Protein content of cultured human NCI-H226 lung cancer cells (control condition) [1-524 of 3148]

NCI-H226 is an established human non-small cell lung cancer cell line grown in culture. These are the control cells from an experiment in which the mitochondrial enzyme aconitase 2 (ACO2) was manipulated. ACO2 converts citrate to isocitrate in the citric acid cycle and carries an iron–sulfur cluster, which links it to cellular iron handling.

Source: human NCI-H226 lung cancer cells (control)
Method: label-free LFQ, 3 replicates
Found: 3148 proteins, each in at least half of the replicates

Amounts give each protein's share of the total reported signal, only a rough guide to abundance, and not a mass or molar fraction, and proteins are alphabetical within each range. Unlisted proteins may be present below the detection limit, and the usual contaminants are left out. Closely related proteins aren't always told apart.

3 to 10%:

| Gene | Protein |
| --- | --- |
| ACTB | Actin, cytoplasmic 1 |

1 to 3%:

| Gene name | Name |
| --- | --- |
| ANXA2/ANXA2P2 | Annexin A2 |
| ENO1 | Alpha-enolase |
| FLNA | Filamin-A |
| GAPDH | Glyceraldehyde-3-phosphate dehydrogenase |
| KRT18 | Keratin, type I cytoskeletal 18 |
| KRT7 | Keratin, type II cytoskeletal 7 |
| KRT8 | Keratin, type II cytoskeletal 8 |
| PKM | Pyruvate kinase PKM |
| TUBA1B | Tubulin alpha-1B chain |
| TUBB4B | Tubulin beta-4B chain |

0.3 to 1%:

| Gene | Protein name |
| --- | --- |
| AHNAK | Neuroblast differentiation-associated protein AHNAK |
| ALDH1A3 | Retinaldehyde dehydrogenase 3 |
| ALDOA | Fructose-bisphosphate aldolase A |
| ANXA1 | Annexin A1 |
| ANXA3 | Annexin A3 |
| CFL1 | Cofilin-1 |
| CLIC4 | Chloride intracellular channel protein 4 |
| EEF1A1/EEF1A1P5 | Elongation factor 1-alpha 1 |
| EEF2 | Elongation factor 2 |
| FASN | Fatty acid synthase |
| FLNC | Filamin-C |
| H2AC14/H2AC12/H2AJ/… | Histone H2A type 1-J |
| H2BC21/H2BC3/H2BC17/… | Histone H2B type 2-E |
| H4C1 | Histone H4 |
| HNRNPA1/HNRNPA1L2 | Heterogeneous nuclear ribonucleoprotein A1 |
| HNRNPA2B1 | Heterogeneous nuclear ribonucleoproteins A2/B1 |
| HSP90AB1 | Heat shock protein HSP 90-beta |
| HSP90B1 | Endoplasmin |
| HSPA5 | Endoplasmic reticulum chaperone BiP |
| HSPA8 | Heat shock cognate 71 kDa protein |
| HSPB1 | Heat shock protein beta-1 |
| HSPD1 | 60 kDa heat shock protein, mitochondrial |
| KRT19 | Keratin, type I cytoskeletal 19 |
| LDHA | L-lactate dehydrogenase A chain |
| LGALS1 | Galectin-1 |
| LMNA | Prelamin-A/C |
| MSN | Moesin |
| MYH9 | Myosin-9 |
| NPM1 | Nucleophosmin |
| P4HB | Protein disulfide-isomerase |
| PGAM1 | Phosphoglycerate mutase 1 |
| PGK1 | Phosphoglycerate kinase 1 |
| PLEC | Plectin |
| PPIA | Peptidyl-prolyl cis-trans isomerase A |
| SOD2 | Superoxide dismutase [Mn], mitochondrial |
| TPI1 | Triosephosphate isomerase |
| TUBB | Tubulin beta chain |
| VIM | Vimentin |
| YWHAZ | 14-3-3 protein zeta/delta |

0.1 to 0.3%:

| Gene | Protein |
| --- | --- |
| ACLY | ATP-citrate synthase |
| ACTC1/ACTA1/ACTG2/… | Actin, alpha cardiac muscle 1 |
| ACTN1 | Alpha-actinin-1 |
| ACTN4 | Alpha-actinin-4 |
| AKR1B1 | Aldo-keto reductase family 1 member B1 |
| ALDH1A2 | Retinal dehydrogenase 2 |
| ANXA5 | Annexin A5 |
| ANXA8 | Annexin A8 |
| ATP5F1A | ATP synthase F(1) complex subunit alpha, mitochondrial |
| ATP5F1B | ATP synthase F(1) complex subunit beta, mitochondrial |
| CALR | Calreticulin |
| CANX | Calnexin |
| CCN1 | CCN family member 1 |
| CCT2 | T-complex protein 1 subunit beta |
| CCT3 | T-complex protein 1 subunit gamma |
| CCT4 | T-complex protein 1 subunit delta |
| CCT5 | T-complex protein 1 subunit epsilon |
| CCT8 | T-complex protein 1 subunit theta |
| CEMIP | Cell migration-inducing and hyaluronan-binding protein |
| CKAP4 | Cytoskeleton-associated protein 4 |
| CLIC1 | Chloride intracellular channel protein 1 |
| CLTC | Clathrin heavy chain 1 |
| COPA | Coatomer subunit alpha |
| DYNC1H1 | Cytoplasmic dynein 1 heavy chain 1 |
| EEF1D | Elongation factor 1-delta |
| EEF1G | Elongation factor 1-gamma |
| EIF4A1 | Eukaryotic initiation factor 4A-I |
| EIF5A/EIF5AL1/EIF5A2 | Eukaryotic translation initiation factor 5A-1 |
| EZR | Ezrin |
| FKBP4 | Peptidyl-prolyl cis-trans isomerase FKBP4 |
| FLNB | Filamin-B |
| G6PD | Glucose-6-phosphate 1-dehydrogenase |
| GANAB | Neutral alpha-glucosidase AB |
| GPI | Glucose-6-phosphate isomerase |
| GSTP1 | Glutathione S-transferase P |
| H1-4 | Histone H1.4 |
| H1-5 | Histone H1.5 |
| H3C15 | Histone H3.2 |
| HLA-B | HLA class I histocompatibility antigen, B alpha chain |
| HNRNPC/HNRNPCL1/HNRNPCL2 | Heterogeneous nuclear ribonucleoproteins C1/C2 |
| HNRNPD | Heterogeneous nuclear ribonucleoprotein D0 |
| HNRNPK | Heterogeneous nuclear ribonucleoprotein K |
| HNRNPL | Heterogeneous nuclear ribonucleoprotein L |
| HNRNPM | Heterogeneous nuclear ribonucleoprotein M |
| HNRNPU | Heterogeneous nuclear ribonucleoprotein U |
| HSP90AA1 | Heat shock protein HSP 90-alpha |
| HSPA1B/HSPA1A | Heat shock 70 kDa protein 1B |
| HSPA4 | Heat shock 70 kDa protein 4 |
| HSPA9 | Stress-70 protein, mitochondrial |
| HSPE1 | 10 kDa heat shock protein, mitochondrial |
| HYOU1 | Hypoxia up-regulated protein 1 |
| ICAM1 | Intercellular adhesion molecule 1 |
| ILF3 | Interleukin enhancer-binding factor 3 |
| IMPDH2 | Inosine-5'-monophosphate dehydrogenase 2 |
| IQGAP1 | Ras GTPase-activating-like protein IQGAP1 |
| KPNB1 | Importin subunit beta-1 |
| LDHB | L-lactate dehydrogenase B chain |
| LIMA1 | LIM domain and actin-binding protein 1 |
| MAP4 | Microtubule-associated protein 4 |
| MDH2 | Malate dehydrogenase, mitochondrial |
| MTHFD1 | C-1-tetrahydrofolate synthase, cytoplasmic |
| MX1 | Interferon-induced GTP-binding protein Mx1 |
| MYL6 | Myosin light polypeptide 6 |
| MYOF | Myoferlin |
| NAMPT | Nicotinamide phosphoribosyltransferase |
| NCL | Nucleolin |
| NME2/NME2P1 | Nucleoside diphosphate kinase B |
| NNMT | Nicotinamide N-methyltransferase |
| PA2G4 | Proliferation-associated protein 2G4 |
| PABPC1 | Polyadenylate-binding protein 1 |
| PAPSS2 | Bifunctional 3'-phosphoadenosine 5'-phosphosulfate synthase 2 |
| PCBP1 | Poly(rC)-binding protein 1 |
| PDIA3 | Protein disulfide-isomerase A3 |
| PDIA4 | Protein disulfide-isomerase A4 |
| PDIA6 | Protein disulfide-isomerase A6 |
| PDLIM1 | PDZ and LIM domain protein 1 |
| PFN1 | Profilin-1 |
| PLS3 | Plastin-3 |
| PPIB | Peptidyl-prolyl cis-trans isomerase B |
| PPME1 | Protein phosphatase methylesterase 1 |
| PRDX1 | Peroxiredoxin-1 |
| PRDX6 | Peroxiredoxin-6 |
| PRKDC | DNA-dependent protein kinase catalytic subunit |
| PTBP1 | Polypyrimidine tract-binding protein 1 |
| RACK1 | Small ribosomal subunit protein RACK1 |
| RAN | GTP-binding nuclear protein Ran |
| RNH1 | Ribonuclease inhibitor |
| RPL12 | Large ribosomal subunit protein uL11 |
| RPL3 | Large ribosomal subunit protein uL3 |
| RPL4 | Large ribosomal subunit protein uL4 |
| RPL5 | Large ribosomal subunit protein uL18 |
| RPL6 | Large ribosomal subunit protein eL6 |
| RPL7 | Large ribosomal subunit protein uL30 |
| RPL7A | Large ribosomal subunit protein eL8 |
| RPLP0/RPLP0P6 | Large ribosomal subunit protein uL10 |
| RPLP1 | Large ribosomal subunit protein P1 |
| RPLP2 | Large ribosomal subunit protein P2 |
| RPS11 | Small ribosomal subunit protein uS17 |
| RPS13 | Small ribosomal subunit protein uS15 |
| RPS14 | Small ribosomal subunit protein uS11 |
| RPS18 | Small ribosomal subunit protein uS13 |
| RPS19 | Small ribosomal subunit protein eS19 |
| RPS2 | Small ribosomal subunit protein uS5 |
| RPS3 | Small ribosomal subunit protein uS3 |
| RPS3A | Small ribosomal subunit protein eS1 |
| RPS4X | Small ribosomal subunit protein eS4, X isoform |
| RPS5 | Small ribosomal subunit protein uS7 |
| RPS6 | Small ribosomal subunit protein eS6 |
| RPS7 | Small ribosomal subunit protein eS7 |
| RPS8 | Small ribosomal subunit protein eS8 |
| RPS9 | Small ribosomal subunit protein uS4 |
| RPSA | Small ribosomal subunit protein uS2 |
| RRBP1 | Ribosome-binding protein 1 |
| SEPTIN9 | Septin-9 |
| SERBP1 | SERPINE1 mRNA-binding protein 1 |
| SERPINH1 | Serpin H1 |
| SFPQ | Splicing factor, proline- and glutamine-rich |
| SLC25A6 | ADP/ATP translocase 3 |
| SND1 | Staphylococcal nuclease domain-containing protein 1 |
| SOD1 | Superoxide dismutase [Cu-Zn] |
| STIP1 | Stress-induced-phosphoprotein 1 |
| TAGLN2 | Transgelin-2 |
| TCP1 | T-complex protein 1 subunit alpha |
| TFRC | Transferrin receptor protein 1 |
| TKT | Transketolase |
| TLN1 | Talin-1 |
| TMSB10 | Thymosin beta-10 |
| TPM4 | Tropomyosin alpha-4 chain |
| TRIM28 | Transcription intermediary factor 1-beta |
| TUBB8 | Tubulin beta-8 chain |
| TXNRD1 | Thioredoxin reductase 1, cytoplasmic |
| UBA1 | Ubiquitin-like modifier-activating enzyme 1 |
| UCHL1 | Ubiquitin carboxyl-terminal hydrolase isozyme L1 |
| VCL | Vinculin |
| VCP | Transitional endoplasmic reticulum ATPase |
| WDR1 | WD repeat-containing protein 1 |
| YBX1 | Y-box-binding protein 1 |
| YWHAE | 14-3-3 protein epsilon |
| YWHAG | 14-3-3 protein gamma |

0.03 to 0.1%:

| Gene name | Description |
| --- | --- |
| AARS1 | Alanine--tRNA ligase, cytoplasmic |
| ABCE1 | ATP-binding cassette sub-family E member 1 |
| ACADVL | Very long-chain specific acyl-CoA dehydrogenase, mitochondrial |
| ACAP2 | Arf-GAP with coiled-coil, ANK repeat and PH domain-containing protein 2 |
| ACAT1 | Acetyl-CoA acetyltransferase, mitochondrial |
| ACAT2 | Acetyl-CoA acetyltransferase, cytosolic |
| ACO1 | Cytoplasmic aconitate hydratase |
| ACO2 | Aconitate hydratase, mitochondrial |
| ACSL4 | Long-chain-fatty-acid--CoA ligase 4 |
| ACTG1 | Actin, cytoplasmic 2 |
| ACTR2 | Actin-related protein 2 |
| ACTR3 | Actin-related protein 3 |
| AHCY | Adenosylhomocysteinase |
| AKR1A1 | Aldo-keto reductase family 1 member A1 |
| ALDH18A1 | Delta-1-pyrroline-5-carboxylate synthase |
| ALYREF | THO complex subunit 4 |
| ANP32A | Acidic leucine-rich nuclear phosphoprotein 32 family member A |
| ANXA11 | Annexin A11 |
| AP2A1 | AP-2 complex subunit alpha-1 |
| AP2B1 | AP-2 complex subunit beta |
| APEX1 | DNA repair nuclease/redox regulator APEX1 |
| ARCN1 | Coatomer subunit delta |
| ARF3 | ADP-ribosylation factor 3 |
| ARHGDIA | Rho GDP-dissociation inhibitor 1 |
| ARPC1B | Actin-related protein 2/3 complex subunit 1B |
| ASS1 | Argininosuccinate synthase |
| ATIC | Bifunctional purine biosynthesis protein ATIC |
| ATP1A1 | Sodium/potassium-transporting ATPase subunit alpha-1 |
| ATP2A2 | Sarcoplasmic/endoplasmic reticulum calcium ATPase 2 |
| B2M | Beta-2-microglobulin |
| BASP1 | Brain acid soluble protein 1 |
| CACYBP | Calcyclin-binding protein |
| CAD | Multifunctional protein CAD |
| CALB2 | Calretinin |
| CALM3/CALM2/CALM1 | Calmodulin-3 |
| CALU | Calumenin |
| CAND1 | Cullin-associated NEDD8-dissociated protein 1 |
| CAP1 | Adenylyl cyclase-associated protein 1 |
| CAPN1 | Calpain-1 catalytic subunit |
| CAPN2 | Calpain-2 catalytic subunit |
| CAPNS1 | Calpain small subunit 1 |
| CAPRIN1 | Caprin-1 |
| CAPZA1 | F-actin-capping protein subunit alpha-1 |
| CAPZB | F-actin-capping protein subunit beta |
| CARHSP1 | Calcium-regulated heat-stable protein 1 |
| CCT6A | T-complex protein 1 subunit zeta |
| CCT7 | T-complex protein 1 subunit eta |
| CD44 | CD44 antigen |
| CDC42 | Cell division control protein 42 homolog |
| CMPK1 | UMP-CMP kinase |
| CNN2 | Calponin-2 |
| CNN3 | Calponin-3 |
| COL12A1 | Collagen alpha-1(XII) chain |
| COPB1 | Coatomer subunit beta |
| COPB2 | Coatomer subunit beta' |
| COPG1 | Coatomer subunit gamma-1 |
| CORO1C | Coronin-1C |
| CPNE1 | Copine-1 |
| CS | Citrate synthase, mitochondrial |
| CSE1L | Exportin-2 |
| CTNNA1 | Catenin alpha-1 |
| CTNNB1 | Catenin beta-1 |
| CTPS1 | CTP synthase 1 |
| CTSD | Cathepsin D |
| CTTN | Src substrate cortactin |
| DDB1 | DNA damage-binding protein 1 |
| DDX17 | Probable ATP-dependent RNA helicase DDX17 |
| DDX21 | Nucleolar RNA helicase 2 |
| DDX39B | Spliceosome RNA helicase DDX39B |
| DDX3X | ATP-dependent RNA helicase DDX3X |
| DDX5 | Probable ATP-dependent RNA helicase DDX5 |
| DHX9 | ATP-dependent RNA helicase A |
| DPP3 | Dipeptidyl peptidase 3 |
| DPYSL2 | Dihydropyrimidinase-related protein 2 |
| DSTN | Destrin |
| EGFR | Epidermal growth factor receptor |
| EHD1 | EH domain-containing protein 1 |
| EIF2S1 | Eukaryotic translation initiation factor 2 subunit 1 |
| EIF2S2 | Eukaryotic translation initiation factor 2 subunit 2 |
| EIF2S3/EIF2S3B | Eukaryotic translation initiation factor 2 subunit 3 |
| EIF3A | Eukaryotic translation initiation factor 3 subunit A |
| EIF3B | Eukaryotic translation initiation factor 3 subunit B |
| EIF3I | Eukaryotic translation initiation factor 3 subunit I |
| EIF4B | Eukaryotic translation initiation factor 4B |
| EIF4G1 | Eukaryotic translation initiation factor 4 gamma 1 |
| EIF6 | Eukaryotic translation initiation factor 6 |
| ELAVL1 | ELAV-like protein 1 |
| EPRS1 | Bifunctional glutamate/proline--tRNA ligase |
| ERP44 | Endoplasmic reticulum resident protein 44 |
| ESD | S-formylglutathione hydrolase |
| FBXO2 | F-box only protein 2 |
| FHL2 | Four and a half LIM domains protein 2 |
| FLII | Protein flightless-1 homolog |
| FSCN1 | Fascin |
| FUBP1 | Far upstream element-binding protein 1 |
| FUS | RNA-binding protein FUS |
| G3BP1 | Ras GTPase-activating protein-binding protein 1 |
| GARS1 | Glycine--tRNA ligase |
| GART | Trifunctional purine biosynthetic protein adenosine-3 |
| GCN1 | Stalled ribosome sensor GCN1 |
| GDI1 | Rab GDP dissociation inhibitor alpha |
| GDI2 | Rab GDP dissociation inhibitor beta |
| GFPT1 | Glutamine--fructose-6-phosphate aminotransferase [isomerizing] 1 |
| GLS | Glutaminase kidney isoform, mitochondrial |
| GLUD1/GLUD2 | Glutamate dehydrogenase 1, mitochondrial |
| GMPS | GMP synthase [glutamine-hydrolyzing] |
| GNB1 | Guanine nucleotide-binding protein G(I)/G(S)/G(T) subunit beta-1 |
| GOT1 | Aspartate aminotransferase, cytoplasmic |
| GOT2 | Aspartate aminotransferase, mitochondrial |
| GPRC5A | Retinoic acid-induced protein 3 |
| H1-2 | Histone H1.2 |
| H2BC13/H2BC14/H2BC15/… | Histone H2B type 1-L |
| HADHA | Trifunctional enzyme subunit alpha, mitochondrial |
| HDLBP | Vigilin |
| HINT1 | Adenosine 5'-monophosphoramidase HINT1 |
| HLA-A | HLA class I histocompatibility antigen, A alpha chain |
| HLA-C | HLA class I histocompatibility antigen, C alpha chain |
| HMGA1 | High mobility group protein HMG-I/HMG-Y |
| HMGB1 | High mobility group protein B1 |
| HMGB2 | High mobility group protein B2 |
| HMGN2 | Non-histone chromosomal protein HMG-17 |
| HNRNPA3 | Heterogeneous nuclear ribonucleoprotein A3 |
| HNRNPDL | Heterogeneous nuclear ribonucleoprotein D-like |
| HNRNPF | Heterogeneous nuclear ribonucleoprotein F |
| HNRNPH1 | Heterogeneous nuclear ribonucleoprotein H |
| HSD17B10 | 3-hydroxyacyl-CoA dehydrogenase type-2 |
| HSD17B4 | Peroxisomal multifunctional enzyme type 2 |
| HSD3B1 | 3 beta-hydroxysteroid dehydrogenase/Delta 5-->4-isomerase type 1 |
| HSP90AB2P | Putative heat shock protein HSP 90-beta 2 |
| HSPH1 | Heat shock protein 105 kDa |
| ILF2 | Interleukin enhancer-binding factor 2 |
| IPO5 | Importin-5 |
| ISYNA1 | Inositol-3-phosphate synthase 1 |
| ITGB1 | Integrin beta-1 |
| ITGB4 | Integrin beta-4 |
| KARS1 | Lysine--tRNA ligase |
| KHSRP | Far upstream element-binding protein 2 |
| KTN1 | Kinectin |
| LAMC1 | Laminin subunit gamma-1 |
| LAP3 | Cytosol aminopeptidase |
| LASP1 | LIM and SH3 domain protein 1 |
| LMAN1 | Protein ERGIC-53 |
| LMNB1 | Lamin-B1 |
| LMNB2 | Lamin-B2 |
| LRPPRC | Leucine-rich PPR motif-containing protein, mitochondrial |
| LRRC59 | Leucine-rich repeat-containing protein 59 |
| MACF1 | Microtubule-actin cross-linking factor 1, isoforms 1/2/3/4/5 |
| MAP1B | Microtubule-associated protein 1B |
| MAPRE1 | Microtubule-associated protein RP/EB family member 1 |
| MATR3 | Matrin-3 |
| MDH1 | Malate dehydrogenase, cytoplasmic |
| MIF | Macrophage migration inhibitory factor |
| MT2A/MT1G | Metallothionein-2 |
| MVP | Major vault protein |
| MYO1C | Unconventional myosin-Ic |
| NACA | Nascent polypeptide-associated complex subunit alpha |
| NANS | N-acetylneuraminate-9-phosphate synthase |
| NAP1L1 | Nucleosome assembly protein 1-like 1 |
| NARS1 | Asparagine--tRNA ligase, cytoplasmic |
| NHERF1 | Na(+)/H(+) exchange regulatory cofactor NHE-RF1 |
| NIBAN2 | Protein Niban 2 |
| NONO | Non-POU domain-containing octamer-binding protein |
| NPEPPS | Puromycin-sensitive aminopeptidase |
| NUP205 | Nuclear pore complex protein Nup205 |
| OLA1 | Obg-like ATPase 1 |
| PAICS | Bifunctional phosphoribosylaminoimidazole carboxylase/phosphoribosylaminoimidazole succinocarboxamide synthetase |
| PAK2 | Serine/threonine-protein kinase PAK 2 |
| PARK7 | Parkinson disease protein 7 |
| PCBP2 | Poly(rC)-binding protein 2 |
| PCMT1 | Protein-L-isoaspartate(D-aspartate) O-methyltransferase |
| PCNA | Proliferating cell nuclear antigen |
| PDCD5 | Programmed cell death protein 5 |
| PDCD6IP | Programmed cell death 6-interacting protein |
| PDIA5 | Protein disulfide-isomerase A5 |
| PDLIM5 | PDZ and LIM domain protein 5 |
| PEBP1 | Phosphatidylethanolamine-binding protein 1 |
| PFKL | ATP-dependent 6-phosphofructokinase, liver type |
| PFKP | ATP-dependent 6-phosphofructokinase, platelet type |
| PGD | 6-phosphogluconate dehydrogenase, decarboxylating |
| PGM1 | Phosphoglucomutase-1 |
| PHB1 | Prohibitin 1 |
| PHB2 | Prohibitin-2 |
| PLIN3 | Perilipin-3 |
| PLOD2 | Procollagen-lysine,2-oxoglutarate 5-dioxygenase 2 |
| PLOD3 | Multifunctional procollagen lysine hydroxylase and glycosyltransferase LH3 |
| PPA1 | Inorganic pyrophosphatase |
| PPIF | Peptidyl-prolyl cis-trans isomerase F, mitochondrial |
| PPP1CB | Serine/threonine-protein phosphatase PP1-beta catalytic subunit |
| PPP2R1A | Serine/threonine-protein phosphatase 2A 65 kDa regulatory subunit A alpha isoform |
| PRDX3 | Thioredoxin-dependent peroxide reductase, mitochondrial |
| PRDX5 | Peroxiredoxin-5, mitochondrial |
| PRKCSH | Glucosidase 2 subunit beta |
| PRMT1 | Protein arginine N-methyltransferase 1 |
| PRPF19 | Pre-mRNA-processing factor 19 |
| PRPS1 | Ribose-phosphate pyrophosphokinase 1 |
| PSMA1 | Proteasome subunit alpha type-1 |
| PSMA2 | Proteasome subunit alpha type-2 |
| PSMA3 | Proteasome subunit alpha type-3 |
| PSMA4 | Proteasome subunit alpha type-4 |
| PSMA6 | Proteasome subunit alpha type-6 |
| PSMA7 | Proteasome subunit alpha type-7 |
| PSMC2 | 26S proteasome regulatory subunit 7 |
| PSMC4 | 26S proteasome regulatory subunit 6B |
| PSMC5 | 26S proteasome regulatory subunit 8 |
| PSMC6 | 26S proteasome regulatory subunit 10B |
| PSMD1 | 26S proteasome non-ATPase regulatory subunit 1 |
| PSMD11 | 26S proteasome non-ATPase regulatory subunit 11 |
| PSMD2 | 26S proteasome non-ATPase regulatory subunit 2 |
| PSMD3 | 26S proteasome non-ATPase regulatory subunit 3 |
| PSME1 | Proteasome activator complex subunit 1 |
| PSME2 | Proteasome activator complex subunit 2 |
| PTGES3 | Prostaglandin E synthase 3 |
| PTMA | Prothymosin alpha |
| PTPN1 | Tyrosine-protein phosphatase non-receptor type 1 |
| PYGL | Glycogen phosphorylase, liver form |
| QARS1 | Glutamine--tRNA ligase |
| RAB11A/RAB11B | Ras-related protein Rab-11A |
| RAB1A | Ras-related protein Rab-1A |
| RAB7A | Ras-related protein Rab-7a |
| RANBP1 | Ran-specific GTPase-activating protein |
| RARS1 | Arginine--tRNA ligase, cytoplasmic |
| RBMX | RNA-binding motif protein, X chromosome |
| RCN1 | Reticulocalbin-1 |
| RDH10 | Retinol dehydrogenase 10 |
| RPL10 | Large ribosomal subunit protein uL16 |
| RPL10A | Large ribosomal subunit protein uL1 |
| RPL11 | Large ribosomal subunit protein uL5 |
| RPL13 | Large ribosomal subunit protein eL13 |
| RPL13A | Large ribosomal subunit protein uL13 |
| RPL14 | Large ribosomal subunit protein eL14 |
| RPL15 | Large ribosomal subunit protein eL15 |
| RPL17 | Large ribosomal subunit protein uL22 |
| RPL18 | Large ribosomal subunit protein eL18 |
| RPL18A | Large ribosomal subunit protein eL20 |
| RPL19 | Large ribosomal subunit protein eL19 |
| RPL21 | Large ribosomal subunit protein eL21 |
| RPL22 | Large ribosomal subunit protein eL22 |
| RPL23 | Large ribosomal subunit protein uL14 |
| RPL23A | Large ribosomal subunit protein uL23 |
| RPL24 | Large ribosomal subunit protein eL24 |
| RPL26 | Large ribosomal subunit protein uL24 |
| RPL27 | Large ribosomal subunit protein eL27 |
| RPL27A | Large ribosomal subunit protein uL15 |
| RPL28 | Large ribosomal subunit protein eL28 |
| RPL29 | Large ribosomal subunit protein eL29 |
| RPL30 | Large ribosomal subunit protein eL30 |
| RPL31 | Large ribosomal subunit protein eL31 |
| RPL32 | Large ribosomal subunit protein eL32 |
| RPL34 | Large ribosomal subunit protein eL34 |
| RPL35 | Large ribosomal subunit protein uL29 |
| RPL8 | Large ribosomal subunit protein uL2 |
| RPL9 | Large ribosomal subunit protein uL6 |
| RPN1 | Dolichyl-diphosphooligosaccharide--protein glycosyltransferase subunit 1 |
| RPN2 | Dolichyl-diphosphooligosaccharide--protein glycosyltransferase subunit 2 |
| RPS10 | Small ribosomal subunit protein eS10 |
| RPS12 | Small ribosomal subunit protein eS12 |
| RPS15 | Small ribosomal subunit protein uS19 |
| RPS15A | Small ribosomal subunit protein uS8 |
| RPS16 | Small ribosomal subunit protein uS9 |
| RPS17 | Small ribosomal subunit protein eS17 |
| RPS20 | Small ribosomal subunit protein uS10 |
| RPS21 | Small ribosomal subunit protein eS21 |
| RPS23 | Small ribosomal subunit protein uS12 |
| RPS25 | Small ribosomal subunit protein eS25 |
| RPS26/RPS26P11 | Small ribosomal subunit protein eS26 |
| RPS27 | Small ribosomal subunit protein eS27 |
| RPS27A/UBB/UBC | Ubiquitin-ribosomal protein eS31 fusion protein |
| RPS29 | Small ribosomal subunit protein uS14 |
| RSL1D1 | Ribosomal L1 domain-containing protein 1 |
| RTN4 | Reticulon-4 |
| RUVBL1 | RuvB-like 1 |
| S100A10 | Protein S100-A10 |
| S100A11 | Protein S100-A11 |
| SAR1A | Small COPII coat GTPase SAR1A |
| SARS1 | Serine--tRNA ligase, cytoplasmic |
| SEC13 | Protein SEC13 homolog |
| SEC22B | Vesicle-trafficking protein SEC22b |
| SEC23A | Protein transport protein Sec23A |
| SEC31A | Protein transport protein Sec31A |
| SEPTIN2 | Septin-2 |
| SEPTIN7 | Septin-7 |
| SERPINE1 | Plasminogen activator inhibitor 1 |
| SET | Protein SET |
| SFN | 14-3-3 protein sigma |
| SH3BGRL3 | SH3 domain-binding glutamic acid-rich-like protein 3 |
| SH3KBP1 | SH3 domain-containing kinase-binding protein 1 |
| SHMT2 | Serine hydroxymethyltransferase, mitochondrial |
| SLC25A3 | Solute carrier family 25 member 3 |
| SLC25A5 | ADP/ATP translocase 2 |
| SLC3A2 | Amino acid transporter heavy chain SLC3A2 |
| SLPI | Antileukoproteinase |
| SPARC | SPARC |
| SPTAN1 | Spectrin alpha chain, non-erythrocytic 1 |
| SPTBN1 | Spectrin beta chain, non-erythrocytic 1 |
| SQOR | Sulfide:quinone oxidoreductase, mitochondrial |
| SQSTM1 | Sequestosome-1 |
| SRSF3 | Serine/arginine-rich splicing factor 3 |
| SSBP1 | Single-stranded DNA-binding protein, mitochondrial |
| ST13/ST13P4/ST13P5 | Hsc70-interacting protein |
| STAT1 | Signal transducer and activator of transcription 1-alpha/beta |
| STAT3 | Signal transducer and activator of transcription 3 |
| SUPT16H | FACT complex subunit SPT16 |
| SYNCRIP | Heterogeneous nuclear ribonucleoprotein Q |
| TAGLN | Transgelin |
| TALDO1 | Transaldolase |
| TARS1 | Threonine--tRNA ligase 1, cytoplasmic |
| TBCA | Tubulin-specific chaperone A |
| TMEM43 | Transmembrane protein 43 |
| TMOD3 | Tropomodulin-3 |
| TNPO1 | Transportin-1 |
| TPM1 | Tropomyosin alpha-1 chain |
| TPT1 | Translationally-controlled tumor protein |
| TRAP1 | Heat shock protein 75 kDa, mitochondrial |
| TUBA1C | Tubulin alpha-1C chain |
| TUBB6 | Tubulin beta-6 chain |
| TUFM | Elongation factor Tu, mitochondrial |
| TXN | Thioredoxin |
| TXNDC5 | Thioredoxin domain-containing protein 5 |
| UAP1 | UDP-N-acetylhexosamine pyrophosphorylase |
| UGGT1 | UDP-glucose:glycoprotein glucosyltransferase 1 |
| UGP2 | UTP--glucose-1-phosphate uridylyltransferase |
| UQCRC1 | Cytochrome b-c1 complex subunit 1, mitochondrial |
| UQCRC2 | Cytochrome b-c1 complex subunit 2, mitochondrial |
| USO1 | General vesicular transport factor p115 |
| USP5 | Ubiquitin carboxyl-terminal hydrolase 5 |
| VAPA | Vesicle-associated membrane protein-associated protein A |
| VARS1 | Valine--tRNA ligase |
| VDAC1 | Non-selective voltage-gated ion channel VDAC1 |
| VDAC2 | Non-selective voltage-gated ion channel VDAC2 |
| XRCC5 | X-ray repair cross-complementing protein 5 |
| XRCC6 | X-ray repair cross-complementing protein 6 |
| YARS1 | Tyrosine--tRNA ligase, cytoplasmic |
| YWHAB | 14-3-3 protein beta/alpha |
| YWHAQ | 14-3-3 protein theta |
| ZYX | Zyxin |

Cytoskeletal actin, the simple-epithelial keratins 8, 18, 7 and 19, and glycolytic enzymes such as GAPDH, pyruvate kinase and enolase lead the list, as expected for a carcinoma line. Vimentin is also abundant alongside the keratins.